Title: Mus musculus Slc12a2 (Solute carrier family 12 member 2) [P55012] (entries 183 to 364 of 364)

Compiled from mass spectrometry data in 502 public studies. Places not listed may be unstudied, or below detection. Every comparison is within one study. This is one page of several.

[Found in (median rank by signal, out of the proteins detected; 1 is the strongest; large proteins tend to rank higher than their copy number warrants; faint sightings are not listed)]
Th17 cells; rank 3600 of 6000 (1 study)
immortalized bone marrow-derived macrophages; rank 3700 of 6300 (1 study)
MIN6 cells; rank 4200 of 8300 (1 study)
liver; rank 4000 of 7200 (13 studies, middle half 2400 to 5000)
N9 microglia; rank 3700 of 6300 (1 study)
LLC cells; rank 3500 of 5500 (1 study)
IMG microglial cells; rank 4200 of 7700 (2 studies, 3500 to 4800)
Th2 cells; rank 4000 of 7200 (2 studies, 3600 to 4400)
MII oocytes; rank 3400 of 5200 (2 studies, 3300 to 3600)
cortical neurons (Mus musculus with West Nile virus); rank 3400 of 4800 (1 study)
embryonic cerebral cortex; rank 3800 of 6200 (2 studies, 3600 to 4100)
gastruloids; rank 3700 of 5500 (1 study)
CD4+ T cells; rank 4300 of 7400 (3 studies, 3900 to 5100)
mammary xenograft tumor (Homo sapiens with Mus musculus); rank 4500 of 8300 (1 study)
NSC-34 cells; rank 3900 of 6300 (1 study)
pancreatic islets; rank 4200 of 7000 (2 studies, 3000 to 5300)
round spermatids; rank 4200 of 7000 (1 study)
skin fibroblasts; rank 3700 of 5400 (1 study)
testis; rank 4500 of 7800 (2 studies, 4400 to 4700)
J774A.1 cells; rank 3900 of 5900 (1 study)
CD8+ T cells; rank 4200 of 6800 (7 studies, 3500 to 4900)
spinal cord macrophages; rank 4900 of 8400 (1 study)
blood progenitor cells; rank 4900 of 8300 (1 study)
T cells; rank 4900 of 7400 (1 study)
thoracic aorta; rank 5100 of 7900 (1 study)
activated B cells; rank 5300 of 7800 (2 studies, 4900 to 5700)

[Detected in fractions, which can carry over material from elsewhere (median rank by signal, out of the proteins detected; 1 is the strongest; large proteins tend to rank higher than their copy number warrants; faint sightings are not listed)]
embryonic stem cells, cell surface; rank 30 of 1000 (1 study)
spinal cord, insoluble fraction; rank 83 of 3800 (1 study)
brain and spinal cord, myelin; rank 110 of 4400 (1 study)
dermal microvascular endothelial cells, extracellular vesicles; rank 130 of 3300 (1 study)
intestine, integral membranes; rank 140 of 1900 (1 study)
cerebral cortex, synaptoneurosomes; rank 320 of 8600 (1 study)
pancreatic cancer cells, cell surface; rank 94 of 590 (1 study)
forebrain, integral membranes; rank 190 of 1900 (1 study)
brain, membranes; rank 300 of 3900 (3 studies, 220 to 460)
embryonic fibroblasts, cell surface; rank 120 of 570 (1 study)
brain, myelin; rank 120 of 640 (5 studies, 17 to 150)
skeletal muscle, integral membranes; rank 170 of 1100 (1 study)
liver, membranes; rank 310 of 3500 (1 study)
brain, synaptic vesicles; rank 300 of 3100 (1 study)
4T1 cells, big extracellular vesicles; rank 160 of 620 (1 study)
GT1-7 cells, mitochondria; rank 380 of 3400 (1 study)
HCA1 hepatocellular carcinoma cells, extracellular vesicles; rank 150 of 560 (1 study)
intestinal organoids, mitochondria; rank 340 of 2700 (1 study)
GT1-7 cells, light organelle pellet; rank 430 of 3500 (1 study)
neocortex, polysomes; rank 330 of 2000 (1 study)
Melan-A cells, extracellular vesicles; rank 230 of 830 (1 study)
striatum, synaptosomes; rank 850 of 7800 (1 study)
prostate dorsolateral lobe, extracellular matrix; rank 340 of 1200 (1 study)
B16-F1 cells, extracellular vesicles; rank 370 of 1500 (1 study)
spleen, integral membranes; rank 490 of 2200 (1 study)
lung, integral membranes; rank 490 of 2200 (1 study)
E0771 LM2 cells, plasma membrane; rank 630 of 3300 (1 study)
small intestinal epithelial cells, membranes; rank 920 of 6400 (1 study)
brain, synaptoneurosomes; rank 760 of 4300 (1 study)
cerebellum, synaptic membranes; rank 650 of 3000 (1 study)
synaptosomes; rank 670 of 3000 (1 study)
gastrocnemius muscle, soluble fraction; rank 830 of 4300 (1 study)
hippocampus, P2 membrane fraction; rank 720 of 2900 (1 study)
brain endothelial cells, extracellular vesicles; rank 980 of 4900 (1 study)
brain, mitochondria; rank 700 of 2400 (1 study)
brain, extracellular vesicles; rank 770 of 2900 (2 studies, 570 to 970)
iKras PDAC cells, RNA-bound proteins (OOPS interface); rank 760 of 2600 (1 study)
hippocampus, synaptosomes; rank 1100 of 4900 (4 studies, 890 to 1300)
cerebral cortex, synaptosomes; rank 1400 of 6400 (2 studies, 1000 to 1700)
lung, nuclear extract; rank 1600 of 7400 (1 study)
hippocampus, cytosol; rank 1800 of 7800 (1 study)
brain microvessels, microvascular fragments; rank 2500 of 9100 (1 study)

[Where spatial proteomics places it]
plasma membrane; cortical neurons, E14TG2a cells

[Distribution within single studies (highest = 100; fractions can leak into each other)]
mesangial cells 100, glomerular endothelial cells 2, podocytes 1
brain 100, kidney 24, liver 21
intestinal crypt (Paneth cell-enriched) 100, intestinal smooth muscle 54, intestinal villus 8
lung 100, spleen 8
morula 100, 8-cell embryo 72, blastocyst 65, 4-cell embryo 50, down to MII oocytes 27
microglia 100, cultured microglia 80, BV-2 cells 1
brain 100, kidney 36, liver 23
large intestine 100, stomach 74, brain 63, small intestine 58, down to bone marrow 9
dorsal spinal cord 100, dorsal root ganglion 55, sciatic nerve 36, paw skin 26
septum 100, cerebellum 70, tectum 63, striatum 56, down to hippocampus 26
fractions of 4T1 cells: small extracellular vesicles 100, motile vesicles 90, blebbisomes 75, large extracellular vesicles 50, down to 2800 g pellet 26

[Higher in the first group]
activated vs naive — primary B cells from mouse lymph nodes — 16× (n=3)
LPS and IL-4 (24 h) vs naive — CD19+ B cells sorted from lymph nodes of adult C57BL/6 mice — 9.2× (n=3)
TLR9 ligand added vs none, in wild-type B cells stimulated with anti-IgM and anti-CD40 — splenic CD23+ B cells from mice, purified and stimulated in vitro — 1.5× (n=4)
TLR9 ligand added vs none, in Rock1 knockout B cells stimulated with anti-IgM and anti-CD40 — splenic CD23+ B cells from mice, purified and stimulated in vitro — 1.4× (n=4)
anti-CD40 (40 h) vs naive — B cells purified from lymph nodes of adult C57BL/6 mice — 7.8× (n=3)
anti-CD40 + IL-4 (40 h) vs naive — B cells purified from lymph nodes of adult C57BL/6 mice — 30× (n=3)
anti-IgM (40 h) vs naive — B cells purified from lymph nodes of adult C57BL/6 mice — 21× (n=3)
anti-IgM + anti-CD40 (40 h) vs naive — B cells purified from lymph nodes of adult C57BL/6 mice — 26× (n=3); this study has 2 more such comparisons
Compound 27 Elovl1 inhibitor (5 days) vs vehicle — cytoplasmic fraction of bone marrow cells from INR leukemic mice co-cultured with bone marrow endothelial cells — 1.8× (n=3)
Compound 27 Elovl1 inhibitor (7 days) vs vehicle — membrane fraction of bone marrow cells from INR leukemic mice co-cultured with bone marrow endothelial cells — 1.6× (n=3)
4 weeks vs 1 week of age — brain of C57BL/6J mice — 3.2× (n=9)
high-fat diet vs normal chow diet — interscapular brown adipose tissue of mice — 1.5× (n=4)
CD3/CD28 activation for 24 h vs non-stimulated, empty vector — primary CD4+ T cells from mice transduced with an empty vector — 1.9× (n=4)
CD3/CD28 activation for 48 h vs non-stimulated, empty vector — primary CD4+ T cells from mice transduced with an empty vector — 2.3× (n=4)
CD3/CD28 stimulation for 48 h vs not stimulated, Foxk1 knockout — CD8+ T cells from wild-type mice — 4.3× (n=4)
oxaliplatin (50 uM, 48 h) vs vehicle — cultured dorsal root ganglion explants of adult wild-type mice — 1.7× (n=4)
oxaliplatin (25 uM, 48 h) vs vehicle — cultured dorsal root ganglion explants of adult wild-type mice — 1.5× (n=4)
48 h vs 0 h — mouse embryonic stem cell-derived gastruloids — 2× (n=3)
Kras G12D induction (doxycycline 24 h) vs uninduced — RNA-crosslinked protein interface fraction (OOPS) of mouse iKras pancreatic ductal adenocarcinoma cells — 2.5× (n=6)
Kras G12D induction (doxycycline 24 h) vs uninduced — organic phase (non-RNA-bound) protein fraction (OOPS) of mouse iKras pancreatic ductal adenocarcinoma cells — 1.7× (n=8)
Kras G12D induction (doxycycline 24 h) vs uninduced — mouse iKras pancreatic ductal adenocarcinoma cells — 2.1× (n=2)
K6W-Ub transgenic vs wild type, at postnatal day 1 — whole lenses of postnatal day 1 C57BL/6J mice — 1.4× (n=3)
32 °C vs 37 °C, both in 350 mOsm/l medium — quiescent primary lung fibroblasts from mice, grown to confluence in culture — 1.5× (n=2)
day 21 vs day 7 of osteogenic differentiation — matrix vesicles isolated from extracellular matrix of MC3T3-E1 mouse osteoblast cultures — 2.2× (n=3)
osmotic stress (sucrose 450 mosm/L, 24 h) vs control medium, both mock transfected — mouse embryonic fibroblast (MEF) cells — 3.2× (n=5)
osmotic stress (sucrose 450 mosm/L, 24 h) vs control medium, both Bpgm knockdown — mouse embryonic fibroblast (MEF) cells — 3× (n=5)
tirapazamine-resistant subline (kept in 5 µM tirapazamine) vs parental line — mouse MH22a hepatoma cells — 1.3× (n=3)
4F mini-oocytes (day 21) vs in vivo fully grown oocytes — oocyte-like cells (mini-oocytes) induced in culture from mouse embryonic stem cells vs fully grown oocytes collected from ovaries of mice — 2.2× (n=3)
8F mini-oocytes (day 21) vs in vivo fully grown oocytes — oocyte-like cells (mini-oocytes) induced in culture from mouse embryonic stem cells vs fully grown oocytes collected from ovaries of mice — 1.9× (n=3)
valinomycin vs vehicle — mouse NIH-3T3 fibroblasts — quantified only in Valinomycin (n=3)
postnatal day 5 vs day 2 — oocytes isolated from mouse ovaries — 1.6× (n=6)
beta-cell Vps41 knockout vs floxed control — pancreatic islets of female mice — 1.7× (n=3)
ERK inhibitor (24 h) vs DMSO — primary myoblasts isolated from mouse gastrocnemius muscle and expanded in culture — 2.3× (n=3)
Mfn2 knockout vs control, at 8 weeks — YFP-high sorted Purkinje neurons of mice — 2× (n=3)
round spermatids vs late diplotene spermatocytes — sorted male germ cells from mouse testis — 2× (n=3)

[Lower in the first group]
trametinib plus nintedanib (3 days) vs untreated — secreted proteins in concentrated culture supernatant of mouse 9091 pancreatic cancer cells — 3× (n=3)
trametinib plus nintedanib (7 days) vs untreated — secreted proteins in concentrated culture supernatant of mouse 9091 pancreatic cancer cells — 4.7× (n=3)
Myc knockout vs control — splenic follicular B cells from mice, sorted and activated in culture with anti-IgM and IL-4 for 24 h — 1.6× (n=3)
Emc3 knockout vs floxed control — brown adipose tissue of mice — 2.8× (n=3)
sorafenib vs DMSO — C2C12 mouse myotubes — 1.6× (n=3)
neonatal vs normal-hearing adult — cochleae of male BALB/c mice vs cochleae of adult male BALB/c mice — 32× (n=3)
DSS-induced colitis vs healthy control — colon of adult C57BL/6 mice — 1.9× (n=2)
DSS colitis day 10 vs healthy — decellularized extracellular matrix of colon from mice — 2× (n=5)
C. rodentium-attached vs non-attached cells, wild-type infection at 6 dpi — EpCAM+ colonic epithelial cells sorted from distal colon of C57BL/6 mice — 1.8× (n=3)
treated vs untreated — distal colon of mice — 1.6× (n=8)
epiblast-like cells (48 h differentiation) vs naive embryonic stem cells, both wild type — epiblast-like cells differentiated for 48 h from mouse J1 embryonic stem cells vs naive mouse J1 embryonic stem cells cultured in 2i/LIF — 1.6× (n=3)
COX10 knockout vs wild type — gastrocnemius muscle of adult male mice — 1.8× (n=3)
heterozygous Chchd10 mutant knock-in vs wild type — heart tissue of mice — 1.4× (n=4)
Pam3CSK4 priming then transfected Kdo2-lipid A vs untreated — immortalized bone-marrow-derived macrophages from mice — quantified only in Untreated (n=3)
Pam3CSK4 priming then transfected lipid IVa vs untreated — immortalized bone-marrow-derived macrophages from mice — quantified only in Untreated (n=3)
differentiated enterocyte-like state (Wnt inhibition with IWP-2) vs crypt-like state (Wnt stimulation with CHIR99021) — mini-gut organoids grown from mouse Lgr5+ intestinal stem cells in Matrigel — 5.2× (n=3)
differentiated (Wnt inhibition, IWP-2) vs crypt-like (Wnt stimulation, CHIR99021) — mini-gut organoids grown in Matrigel from mouse Lgr5+ intestinal stem cells — 5.2× (n=3)
Slc33a1 knockout with empty vector vs Slc33a1 cDNA add-back — Slc33a1 knockout KPK mouse lung cancer cells — 1.6× (n=3)
bleomycin vs saline, in Vcan heterozygous mice — lung tissue of mice — 1.7× (n=3)
alectinib vs DMSO — mouse lung tumor-derived cells expressing Eml4-Alk variant 1 — 5.6× (n=4)
lorlatinib vs DMSO — mouse lung tumor-derived cells expressing Eml4-Alk variant 1 — 5.1× (n=4)
E15.5 vs E14 — neocortex lysate of CD-1 mice — 1.7× (n=3)
postnatal day 15 vs day 10 — oocytes isolated from mouse ovaries — 2.9× (n=6)
treated vs untreated — proximal colon of mice — 1.6× (n=8)
p300/CBP double knockout (day 5) vs wild type — tibialis anterior skeletal muscle of adult mice — 1.3× (n=3)
early diplotene vs late pachytene spermatocytes — sorted male germ cells from mouse testis — 4.3× (n=3)

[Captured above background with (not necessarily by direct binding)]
astrocyte TurboID endfoot pull-down vs tdTomato control pull-down, both PBS-injected — streptavidin pull-downs of biotinylated proteins from isolated cortical blood vessels of adult mice with astrocyte-specific AAV expression — quantified only in TurboID PBS (n=3)
FZD4-BioID pull-down vs GFP-BioID pull-down — streptavidin pull-downs of V5-FZD4-BioID from mouse bEnd.3 brain endothelial cells vs streptavidin pull-downs of GFP-BioID from mouse bEnd.3 brain endothelial cells — 7.4× (n=2)
Aldh1l1-TurboID astrocyte pull-down vs no-TurboID control pull-down — streptavidin pull-downs from cortex of adult mice — quantified only in astrocyte TurboID (n=5)
neurofascin-155-TurboID proximity labelling vs no-TurboID control — streptavidin pull-downs from sternocleidomastoid muscle of biotin-injected mice — quantified only in Nfasc-TurboID (n=2)

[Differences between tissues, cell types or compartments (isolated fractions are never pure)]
MoVes vs large EVs — extracellular vesicles from mouse 4T1 breast cancer cells — 1.6× higher (n=3)
brain capillary fraction vs whole brain lysate — Mus musculus — 2.5× higher (n=4)
isolated brain endothelial cells vs full brain tissue — Mus musculus — 2.5× higher (n=4)
cerebellum vs hippocampus, males — Mus musculus synaptic membranes — 1.8× higher (n=4)
cerebellum vs frontal cortex — Mus musculus — 2.4× higher (n=8)
secretory progenitors and deep crypt secretory cells vs stem cells — Mus musculus — 1.7× lower (n=3)
distal vs proximal colon epithelium — Mus musculus — 1.6× lower (n=4)
dorsal spinal cord vs dorsal root ganglia — Mus musculus — 1.8× higher (n=6)
crypt region (Paneth cell-enriched) vs villi — laser-capture microdissected regions of mouse small intestine — 12× higher (n=3)
villi vs crypts, both pair-fed — Mus musculus — 5.4× lower (n=7)
kidney vs brain — Mus musculus — 4.2× lower (n=2)
kidney vs brain — Mus musculus — 2.8× lower (n=2)
kidney vs liver, ZT4 — Mus musculus nuclear extract — quantified only in Kidney ZT4 (n=3)
Lgr5-high cells vs Lgr5-low cells — Mus musculus — 2.6× higher (n=12)
liver vs brain — Mus musculus — 4.7× lower (n=2)
liver vs brain — Mus musculus — 4.4× lower (n=2)
lung vs kidney — Mus musculus — quantified only in lung (n=3)
lung vs liver, ZT10 — Mus musculus nuclear extract — 7.2× higher (n=3)
mesangial cells vs endothelial cells — Mus musculus — 33× higher (n=5)
pDC vs cDC2 — Mus musculus — 2.8× lower (n=4)
podocytes vs endothelial cells — Mus musculus — 7.9× lower (n=5)

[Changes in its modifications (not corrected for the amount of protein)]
S74 phosphorylation (P55012): insulin (100 nM, 10 min) vs no insulin, in dexamethasone-treated cells — mouse 3T3-L1 adipocytes differentiated in culture — 5.9× lower (n=4)
S74 phosphorylation (P55012): TrkC D240A;D242A knock-in vs wild type — cortex of 4-6 week-old mice — 1.5× lower (n=4)
S933 phosphorylation (P55012): human ULK1 re-expression vs vector control, both starved in HBSS — ULK1/ULK2 double knockout mouse embryonic fibroblasts — 6× higher (n=5)
S965 phosphorylation (P55012): human ULK1 re-expression vs vector control, both starved in HBSS — ULK1/ULK2 double knockout mouse embryonic fibroblasts — 3.1× higher (n=5)
S987 phosphorylation (P55012): long-acting glucagon analogue vs vehicle, chow diet — liver of mice — 7.2× higher (n=4)
T205 phosphorylation (P55012): TrkC D240A;D242A knock-in vs wild type — cortex of 4-6 week-old mice — 1.8× higher (n=4)
T205 phosphorylation (P55012): Fgfr2 lacking exon 18 overexpression vs GFP — mouse NMuMG mammary epithelial cells stably expressing the indicated construct — 2.2× higher (n=4)
T210 phosphorylation (P55012): Fgfr2 lacking exon 18 overexpression vs GFP — mouse NMuMG mammary epithelial cells stably expressing the indicated construct — 1.8× higher (n=4)
T223 phosphorylation (P55012): TrkC D240A;D242A knock-in vs wild type — cortex of 4-6 week-old mice — 1.8× higher (n=4)
T223 phosphorylation (P55012): high KCl (56 mM, 5 min) vs low KCl (5.6 mM, 5 min) — cultured hippocampal neurons from mouse embryos (DIV21) — 1.8× lower (n=4)
T223 phosphorylation (P55012): Fgfr2 lacking exon 18 fused to Bicc1 vs full-length Fgfr2 fused to Bicc1 — mouse NMuMG mammary epithelial cells stably expressing the indicated construct — 2.1× lower (n=3)
Y1204 phosphotyrosine (P55012): Fgfr2 lacking exon 18 vs full-length Fgfr2 — mouse NMuMG mammary epithelial cells stably expressing the indicated construct — 2× lower (n=3)
Y220 phosphotyrosine (P55012): Fgfr2 lacking exon 18 vs full-length Fgfr2 — mouse NMuMG mammary epithelial cells stably expressing the indicated construct — 2.4× lower (n=3)
Y268 phosphotyrosine (P55012): Fgfr2 lacking exon 18 vs full-length Fgfr2 — mouse NMuMG mammary epithelial cells stably expressing the indicated construct — 2.6× lower (n=3)
Y346 phosphotyrosine (P55012): Fgfr2 lacking exon 18 vs full-length Fgfr2 — mouse NMuMG mammary epithelial cells stably expressing the indicated construct — 1.7× lower (n=3)
Y848 phosphotyrosine (P55012): Fgfr2 lacking exon 18 vs full-length Fgfr2 — mouse NMuMG mammary epithelial cells stably expressing the indicated construct — 2.6× lower (n=3)